Proteins labelled near ROP6 versus a free TurboID-YFP control in auxin-treated Arabidopsis thaliana seedlings (1 to 176 of 353)

Seedlings expressing TurboID fused to a fluorescent protein and the plasma-membrane Rho GTPase ROP6 were compared with seedlings expressing TurboID fused to YFP alone, both treated with the auxin indole-3-acetic acid (IAA). TurboID biotinylates nearby proteins, which were then captured on streptavidin. Proteins enriched with the ROP6 fusion are candidate neighbours of ROP6 under auxin, not necessarily direct binding partners.

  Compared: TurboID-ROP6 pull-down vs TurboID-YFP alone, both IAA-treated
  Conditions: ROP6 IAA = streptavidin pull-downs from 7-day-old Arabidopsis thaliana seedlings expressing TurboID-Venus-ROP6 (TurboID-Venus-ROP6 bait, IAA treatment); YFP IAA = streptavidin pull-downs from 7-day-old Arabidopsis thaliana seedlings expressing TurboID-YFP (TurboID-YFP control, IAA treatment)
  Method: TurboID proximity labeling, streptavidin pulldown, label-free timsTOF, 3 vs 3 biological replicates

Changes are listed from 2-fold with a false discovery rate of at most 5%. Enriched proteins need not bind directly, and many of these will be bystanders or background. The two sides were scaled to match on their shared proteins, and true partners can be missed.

Of 2029 proteins compared, 353 were enriched.

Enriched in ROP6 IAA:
At1g11330 (G-type lectin S-receptor-like serine/threonine-protein kinase At1g11330) [Q9SXB8]: 49×, 3/3 agree; SYT5 (Synaptotagmin-5) [Q8L706]: 28×, 3/3 agree; SCI1 (Style cell-cycle inhibitor 1) [Q8GWY0]: 27×, 3/3 agree; At5g09960 ((thale cress) hypothetical protein) [AT5G09960]: 25×, 3/3 agree; CPN60 (Chaperonin CPN60, mitochondrial) [P29197]: 23×, 3/3 agree; PERK1 (Proline-rich receptor-like protein kinase PERK1) [Q9LV48]: 22×, 3/3 agree; FER (Receptor-like protein kinase FERONIA) [Q9SCZ4]: 21×, 3/3 agree; At5g64850 ((thale cress) hypothetical protein) [AT5G64850]: 19×, 3/3 agree; AHA11 (ATPase 11, plasma membrane-type) [Q9LV11]: 19×, 3/3 agree; HERK1 (Receptor-like protein kinase HERK 1) [Q9LX66]: 18×, 3/3 agree; At4g12600 (Ribosomal protein L7Ae/L30e/S12e/Gadd45 family protein) [AT4G12600]: 16×, 3/3 agree; PRS3 (Ribose-phosphate pyrophosphokinase 3, chloroplastic) [Q93Z66]: 16×, 3/3 agree; At3g63260 (non-specific serine/threonine protein kinase) [AT3G63260]: 15×, 3/3 agree; RBM25 (RNA-binding motif protein 25) [Q8VY15]: 14×, 3/3 agree; At3g48200 (Transmembrane protein) [AT3G48200]: 14×, 3/3 agree.
FBA3 (Fructose-bisphosphate aldolase 3, chloroplastic) [Q9ZU52]: 14×, 3/3 agree; OFUT29 (O-fucosyltransferase 29) [Q8LPF8]: 14×, 3/3 agree; PRS4 (Ribose-phosphate pyrophosphokinase 4) [Q680A5]: 13×, 3/3 agree; At1g63810 (Nucleolar protein) [AT1G63810]: 13×, 3/3 agree; RRP7 (RIBOSOMAL RNA PROCESSING7 I) [AT5G38720.1]: 12×, 3/3 agree; RIN4 (RPM1-interacting protein 4) [Q8GYN5]: 12×, 3/3 agree; At3g61260 (Uncharacterized protein At3g61260) [Q9M2D8]: 12×, 3/3 agree; SYP132 (Syntaxin-132) [Q8VZU2]: 11×, 3/3 agree; EBP2 (Probable rRNA-processing protein EBP2 homolog) [Q9LUJ5]: 11×, 3/3 agree; PTI11 (PTI1-like tyrosine-protein kinase 1) [Q8H1G6]: 10×, 3/3 agree; At1g27090 ((thale cress) hypothetical protein) [AT1G27090]: 10×, 3/3 agree; LRR-RLK (Probable leucine-rich repeat receptor-like serine/threonine-protein kinase At3g14840) [C0LGN2]: 9.8×, 3/3 agree; ACC1 (Acetyl-CoA carboxylase 1) [Q38970]: 9.6×, 3/3 agree; At3g56510 (RRM domain-containing protein) [AT3G56510]: 9.5×, 3/3 agree; AtGHS40 (Nuclear Glucose-responsive WD40 protein1, GLUCOSE HYPERSENSITIVE 40) [AT5G11240]: 9.2×, 3/3 agree.
ANN4 (Annexin D4) [Q9ZVJ6]: 9.1×, 3/3 agree; PRP40A (Pre-mRNA-processing protein 40A) [B6EUA9]: 8.9×, 3/3 agree; At1g29320 (At1g29320) [AT1G29320]: 8.9×, 3/3 agree; SYP71 (Syntaxin-71) [Q9SF29]: 8.9×, 3/3 agree; At1g10490 (RNA cytidine acetyltransferase 1) [Q9XIK4]: 8.4×, 3/3 agree; SEC5A (Exocyst complex component SEC5A) [Q8S3U9]: 8.4×, 3/3 agree; NUCL1 (Nucleolin 1) [Q9FVQ1]: 8.2×, 3/3 agree; U2AF35B (Splicing factor U2af small subunit B) [Q9FMY5]: 8.1×, 3/3 agree; SPS1 (Sucrose-phosphate synthase 1) [Q94BT0]: 7.9×, 3/3 agree; WDR12 (Ribosome biogenesis protein WDR12 homolog) [Q9LF27]: 7.8×, 3/3 agree; WDL5 (Protein WVD2-like 5) [Q94C48]: 7.8×, 3/3 agree; RTNLB1 (Reticulon-like protein B1) [Q9SUR3]: 7.7×, 3/3 agree; PAP29 (Probable inactive purple acid phosphatase 29) [Q9FMK9]: 7.6×, 3/3 agree; RRP5 (rRNA biogenesis protein RRP5) [F4J8K6]: 7.6×, 3/3 agree; BLP2 (biotin/lipoyl attachment domain containing 3, BCCP-Like Protein 2) [AT3G15690.2]: 7.6×, 3/3 agree.
At5g48790 (LOW PSII ACCUMULATION protein (DUF1995)) [AT5G48790]: 7.6×, 3/3 agree; CBC2 (Serine/threonine-protein kinase 52) [Q9FGB1]: 7.2×, 3/3 agree; CBC1 (Serine/threonine-protein kinase 54) [Q9SSA4]: 7.1×, 2/2 agree; CPK21 (Calcium-dependent protein kinase 21) [Q9ZSA2]: 7.1×, 3/3 agree; SEC3A (Exocyst complex component SEC3A) [Q9SX85]: 7×, 3/3 agree; RPL35 (Large ribosomal subunit protein bL35c) [Q8VZ55]: 7×, 3/3 agree; SEC6 (Exocyst complex component SEC6) [Q94AI6]: 6.8×, 3/3 agree; At3g03100 (Probable NADH dehydrogenase [ubiquinone] 1 alpha subcomplex subunit 12) [Q9M9M9]: 6.7×, 2/2 agree; At3g15770 (Gag1-like clamp domain-containing protein) [AT3G15770]: 6.7×, 3/3 agree; PIP5K7 (Phosphatidylinositol 4-phosphate 5-kinase 7) [Q9SUI2]: 6.5×, 3/3 agree; NFD3 (Small ribosomal subunit protein uS11m) [Q8VZT8]: 6.5×, 3/3 agree; PBL10 (Probable serine/threonine-protein kinase PBL10) [P46573]: 6.5×, 3/3 agree; BLP1 (biotin/lipoyl attachment domain containing 2, BCCP-Like Protein 1) [AT1G52670]: 6.4×, 3/3 agree; At3g03920 (Putative H/ACA ribonucleoprotein complex subunit 1-like protein 1) [Q8VZT0]: 6.4×, 3/3 agree; SUC2 (Sucrose transport protein SUC2) [Q39231]: 6.3×, 3/3 agree.
At1g08580 ((thale cress) hypothetical protein) [AT1G08580]: 6.3×, 3/3 agree; MCCB (Methylcrotonoyl-CoA carboxylase beta chain, mitochondrial) [Q9LDD8]: 6.2×, 3/3 agree; At1g52740 (Probable histone H2A variant 3) [Q9C944]: 6.2×, 3/3 agree; FPP4 (Filament-like plant protein 4) [Q0WSY2]: 6×, 3/3 agree; PSI1 (Protein PSK SIMULATOR 1) [Q9XID5]: 6×, 3/3 agree; AAC42 [AT1G60850.1]: 6×, 2/2 agree; At2g19460 (At2g19460) [AT2G19460]: 5.8×, 3/3 agree; SEC8 (Exocyst complex component SEC8) [Q93YU5]: 5.8×, 3/3 agree; At5g09770 (At5g09770) [AT5G09770]: 5.7×, 3/3 agree; MCCA (Methylcrotonoyl-CoA carboxylase subunit alpha, mitochondrial) [Q42523]: 5.7×, 3/3 agree; CESA6 (Cellulose synthase A catalytic subunit 6 [UDP-forming]) [Q94JQ6]: 5.6×, 3/3 agree; At5g27670 (Probable histone H2A.5) [Q94F49]: 5.5×, 3/3 agree; SOK3 (Protein SOSEKI 3) [Q8GYT8]: 5.5×, 3/3 agree; ICR2 (Interactor of constitutive active ROPs 2, chloroplastic) [Q9ZQC5]: 5.5×, 3/3 agree; RPS30A (Small ribosomal subunit protein eS30z/eS30y/eS30x) [P49689]: 5.4×, 3/3 agree.
KLCR1 (Protein KINESIN LIGHT CHAIN-RELATED 1) [O81629]: 5.4×, 3/3 agree; At5g59870 (Probable histone H2A.7) [Q9FJE8]: 5.2×, 3/3 agree; At3g51100 (Altered inheritance of mitochondria protein) [AT3G51100]: 5.2×, 3/3 agree; RPP2B (Large ribosomal subunit protein P2y) [Q9SLF7]: 5.2×, 2/2 agree; TRM7b (tRNA methyltransferase 7b) [AT4G25730]: 5.1×, 3/3 agree; PES (Pescadillo homolog) [Q9LYK7]: 5.1×, 3/3 agree; At1g24240 (At1g24240/F3I6_17) [AT1G24240]: 5.1×, 3/3 agree; HIPP25 (Heavy metal-associated isoprenylated plant protein 25) [O49613]: 5.1×, 3/3 agree; AHA2 (ATPase 2, plasma membrane-type) [P19456]: 5.1×, 3/3 agree; NMT2 (Phosphoethanolamine N-methyltransferase 2) [Q944H0]: 5×, 3/3 agree; At4g15930 (Dynein light chain) [AT4G15930]: 4.9×, 3/3 agree; At4g15620 (CASP-like protein 1E2) [O23413]: 4.9×, 3/3 agree; STP1 (Sugar transport protein 1) [P23586]: 4.9×, 3/3 agree; CYP83A1 (Cytochrome P450 83A1) [P48421]: 4.9×, 3/3 agree; At2g42710 (Uncharacterized protein At2g42710) [AT2G42710]: 4.9×, 3/3 agree.
At2g20490 (H/ACA ribonucleoprotein complex subunit 3-like protein) [Q93XX8]: 4.9×, 3/3 agree; At1g30440 (BTB/POZ domain-containing protein At1g30440) [Q9S9Q9]: 4.9×, 3/3 agree; BADC1 (biotin/lipoyl attachment domain containing 1, BCCP-Like Protein 3) [AT3G56130]: 4.8×, 3/3 agree; RH28 (DEAD-box ATP-dependent RNA helicase 28) [Q9ZRZ8]: 4.7×, 3/3 agree; RPL35C (Large ribosomal subunit protein uL29x) [Q9M3D2]: 4.7×, 3/3 agree; GLB1 (Nitrogen regulatory protein P-II homolog) [Q9ZST4]: 4.7×, 3/3 agree; FIB2 (rRNA 2'-O-methyltransferase fibrillarin 2) [Q94AH9]: 4.6×, 3/3 agree; FPP6 (Filament-like plant protein 6) [Q9C698]: 4.6×, 3/3 agree; At3g52470 ((thale cress) hypothetical protein) [AT3G52470]: 4.6×, 3/3 agree; CKA4 (Casein kinase II subunit alpha-4, chloroplastic) [O64816]: 4.6×, 3/3 agree; SGT1B (Protein SGT1 homolog B) [Q9SUT5]: 4.6×, 2/2 agree; At5g27395 (Large ribosomal subunit protein mL45) [AT5G27395]: 4.5×, 3/3 agree; ANN3 (Annexin D3) [Q9SE45]: 4.5×, 3/3 agree; At5g06360 (Ribosome biogenesis protein NSA2 homolog) [AT5G06360]: 4.5×, 3/3 agree; ARP (DNA-(apurinic or apyrimidinic site) endonuclease, chloroplastic) [P45951]: 4.5×, 3/3 agree.
CNGC1 (Cyclic nucleotide-gated ion channel 1) [O65717]: 4.5×, 2/2 agree; RH3 (DEAD-box ATP-dependent RNA helicase 3, chloroplastic) [Q8L7S8]: 4.4×, 3/3 agree; PIP1.4 (Probable aquaporin PIP1-4) [Q39196]: 4.4×, 3/3 agree; PAL2 (Phenylalanine ammonia-lyase 2) [P45724]: 4.4×, 3/3 agree; PLC1 (Phosphoinositide phospholipase C 1) [Q39032]: 4.4×, 3/3 agree; NSN1 (Guanine nucleotide-binding protein-like NSN1) [Q9M8Z5]: 4.4×, 3/3 agree; BHP (Serine/threonine-protein kinase 12) [Q93Z30]: 4.3×, 3/3 agree; SH3P1 (SH3 domain-containing protein 1) [Q9C865]: 4.3×, 3/3 agree; rpl23-A (Large ribosomal subunit protein uL23cz/uL23cy) [P61845]: 4.3×, 3/3 agree; PWP2 (Periodic tryptophan protein 2) [Q8VYZ5]: 4.3×, 3/3 agree; At3g02880 (Probable inactive receptor kinase At3g02880) [Q9M8T0]: 4.3×, 3/3 agree; BCCP1 (Biotin carboxyl carrier protein of acetyl-CoA carboxylase 1, chloroplastic) [Q42533]: 4.2×, 3/3 agree; PHOS32 (Universal stress protein PHOS32) [Q8VYN9]: 4.2×, 3/3 agree; At1g73940 ((thale cress) hypothetical protein) [AT1G73940]: 4.2×, 3/3 agree; ADF3 (Actin-depolymerizing factor 3) [Q9ZSK4]: 4.1×, 3/3 agree.
BRIX1-2 (Ribosome biogenesis protein BRX1 homolog 2) [Q9C928]: 4.1×, 3/3 agree; ARO4 (armadillo repeat only 4) [AT3G26600]: 4.1×, 3/3 agree; At1g50920 (Nucleolar GTP-binding protein 1) [Q9C6I8]: 4.1×, 3/3 agree; CHLM (Magnesium protoporphyrin IX methyltransferase, chloroplastic) [Q9SW18]: 4.1×, 3/3 agree; PATL3 (Patellin-3) [Q56Z59]: 4×, 3/3 agree; At2g31410 (Coiled-coil domain-containing protein 86) [AT2G31410]: 4×, 3/3 agree; AHA1 (ATPase 1, plasma membrane-type) [P20649]: 4×, 3/3 agree; CAC2 (Biotin carboxylase, chloroplastic) [O04983]: 4×, 3/3 agree; DYRKP-1 (plant-specific dual-specificity tyrosine phosphorylation-regulated kinase 1) [AT3G17750.1]: 3.9×, 3/3 agree.

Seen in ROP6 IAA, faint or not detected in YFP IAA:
PROC1 (Pyrroline-5-carboxylate reductase) [P54904]: 3/3 replicates; SUC1 (Sucrose transport protein SUC1) [Q39232]: 3/3 replicates; At1g16860 (Uncharacterized membrane protein At1g16860) [Q9FZ45]: 3/3 replicates; At2g33210 (Chaperonin CPN60-like 1, mitochondrial) [Q8L7B5]: 3/3 replicates; At3g13860 (Chaperonin CPN60-like 2, mitochondrial) [Q93ZM7]: 3/3 replicates; M3KE1 (MAP3K epsilon protein kinase 1) [Q9LJD8]: 3/3 replicates; TMK4 (Receptor-like kinase TMK4) [Q9LK43]: 3/3 replicates; At1g13160 (Protein SDA1) [AT1G13160]: 3/3 replicates; EDR2 (Protein ENHANCED DISEASE RESISTANCE 2) [F4JSE7]: 3/3 replicates; SCAMP4 (Secretory carrier-associated membrane protein 4) [Q9C6X2]: 3/3 replicates; WAKL14 (Wall-associated receptor kinase-like 14) [Q8RY67]: 3/3 replicates; ICR1 (Interactor of constitutive active ROPs 1) [Q8LE98]: 3/3 replicates; PXG4 (Probable peroxygenase 4) [Q9CAB7]: 3/3 replicates; MSL6 (Mechanosensitive ion channel protein 6) [Q9SYM1]: 3/3 replicates; SHOU4 [AT1G78880.1]: 3/3 replicates; At1g11300 (G-type lectin S-receptor-like serine/threonine-protein kinase At1g11300) [Q9SXB4]: 3/3 replicates; GDI1 (Rho GDP-dissociation inhibitor 1) [Q9SFC6]: 3/3 replicates; At3g28040 (Probably inactive leucine-rich repeat receptor-like protein kinase At3g28040) [Q9LRT1]: 3/3 replicates; At1g23220 (Dynein light chain) [AT1G23220]: 3/3 replicates; At1g63850 (BTB/POZ domain-containing protein At1g63850) [Q9CAJ9]: 3/3 replicates; CST (Probable serine/threonine-protein kinase CST) [P27450]: 3/3 replicates; SR34 (Serine/arginine-rich-splicing factor SR34) [O22315]: 3/3 replicates; At4g14200 (Uncharacterized protein At4g14200) [AT4G14200]: 3/3 replicates; At1g65030 (At1g65030) [AT1G65030]: 3/3 replicates.
RPL24C (Probable ribosome biogenesis protein RLP24) [O22165]: 3/3 replicates; At5g53800 (Uncharacterized protein) [AT5G53800]: 3/3 replicates; At5g07910 (Leucine-rich repeat (LRR) family protein) [AT5G07910]: 3/3 replicates; GHR1 (LRR receptor-like serine/threonine-protein kinase GHR1) [C0LGQ9]: 3/3 replicates; BON2 (Protein BONZAI 2) [Q5S1W2]: 3/3 replicates; At4g36700 (Vicilin-like seed storage protein At4g36700) [F4JQG6]: 3/3 replicates; ABCB6 (ABC transporter B family member 6) [Q8LPT1]: 3/3 replicates; SOK2 (Protein SOSEKI 2) [Q9LX14]: 3/3 replicates; APR2 (5'-adenylylsulfate reductase 2, chloroplastic) [P92981]: 3/3 replicates; At5g25360 ((thale cress) hypothetical protein) [AT5G25360]: 3/3 replicates; At2g16930 (50S ribosomal protein L27) [AT2G16930]: 3/3 replicates; ZHD9 (Zinc-finger homeodomain protein 9) [Q9LHF0]: 3/3 replicates; At2g44820 ((thale cress) hypothetical protein) [AT2G44820]: 3/3 replicates; At1g67900 (BTB/POZ domain-containing protein At1g67900) [Q9C9V6]: 3/3 replicates; PBL17 (Probable serine/threonine-protein kinase PBL17) [Q8H1E3]: 3/3 replicates; MSL5 (Mechanosensitive ion channel protein 5) [Q9LH74]: 3/3 replicates; At5g55140 (Large ribosomal subunit protein uL30m) [AT5G55140]: 3/3 replicates; SEC5B (Exocyst complex component SEC5B) [F4HWE6]: 3/3 replicates; GLN1-2 (Glutamine synthetase cytosolic isozyme 1-2) [Q8LCE1]: 3/3 replicates; PAT07 (Probable protein S-acyltransferase 7) [Q0WQK2]: 3/3 replicates; THAL (Protein THALLO) [Q8L3P4]: 3/3 replicates; At3g22750 (non-specific serine/threonine protein kinase) [AT3G22750]: 3/3 replicates; At1g11240 (Ribosomal RNA-processing protein 17) [AT1G11240]: 3/3 replicates.

Receptor-like kinases are prominent in the enriched set, including FERONIA, HERK1, PERK1, WAKL14 and the auxin-signalling kinase TMK4, alongside the plasma-membrane proton pump AHA11, syntaxin SYP132, RIN4 and the ROP effector ICR1. This fits ROP6's place at the plasma membrane where such kinases act upstream of ROP signalling.